rpsL, Small ribosomal subunit protein uS12, Staphylococcus aureus

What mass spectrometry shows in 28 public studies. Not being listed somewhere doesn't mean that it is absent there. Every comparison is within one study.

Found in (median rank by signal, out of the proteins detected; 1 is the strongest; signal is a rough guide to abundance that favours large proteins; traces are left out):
cultured cells — no. 120 of 1300 (22 studies, middle half 26 to 220)

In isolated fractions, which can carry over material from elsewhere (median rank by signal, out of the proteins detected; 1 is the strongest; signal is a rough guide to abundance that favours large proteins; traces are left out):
cultured cells, cell surface — no. 37 of 560 (3 studies, 2 to 88)
cultured cells, cytoplasm — no. 63 of 730 (1 study)
cultured cells, culture medium — no. 210 of 800 (3 studies, 76 to 310)

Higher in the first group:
Staphylococcus aureus cultures exposed to acidic DMEM; pknB deletion vs wild type: 1.7× (n=4)
secreted proteins (TCA-precipitated culture supernatant) of Staphylococcus aureus USA300 LAC grown in TSB for 15 h; xdrA mutant vs wild type, stationary phase (15 h): 1.7× (n=3)
Staphylococcus aureus USA300 JE2 strains grown in Mueller-Hinton broth; monensin-resistant mutant 2 vs susceptible parent strain: 1.4× (n=2)
Staphylococcus aureus USA300 JE2 strains grown in Mueller-Hinton broth; monensin-resistant mutant 4 vs susceptible parent strain: 1.6× (n=2)

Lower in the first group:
ciprofloxacin-sensitive Staphylococcus aureus (strain NCTC 8325 background); A549 cell infection environment vs TSB medium: 1.6× (n=3)
Staphylococcus aureus NCTC 8325 cultures in exponential growth phase; 3.13 µM I16 vs DMSO, exponential phase: 1.5× (n=3)
Staphylococcus aureus USA300 Lac (JE2) cells; 6 µM L15 (5 h) vs DMSO: 2.3× (n=4)
secreted proteins from Staphylococcus aureus USA300 LAC cultures grown in TSB; 6 h vs 3 h of growth: 1.6× (n=4)
culture supernatant (secretome) of methicillin-resistant Staphylococcus aureus MRSA-1369 grown in chemically defined medium; SS1045B (0.5 uM, 18 h) vs DMSO vehicle: 2.4× (n=3)
Staphylococcus aureus USA300 JE2 cultures in BHI broth; cefazolin (16 µg/mL) vs untreated: 1.9× (n=3)

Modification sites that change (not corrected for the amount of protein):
S118 phosphorylation (P0A0H0): Staphylococcus aureus cultures exposed to acidic DMEM; stp deletion vs wild type: 1.9× lower (n=4)
S118 phosphorylation (P0A0H0): Staphylococcus aureus NCTC 8325 cells; acidic pH 5.5 vs pH 7.4, wild type: 2.8× lower (n=4)
T3 phosphorylation (P0A0H0): Staphylococcus aureus cultures exposed to acidic DMEM; stp deletion vs wild type: 18× higher (n=4)
T3 phosphorylation (P0A0H0): Staphylococcus aureus NCTC 8325 cells; stp deletion vs wild type, both at pH 5.5: 27× higher (n=4)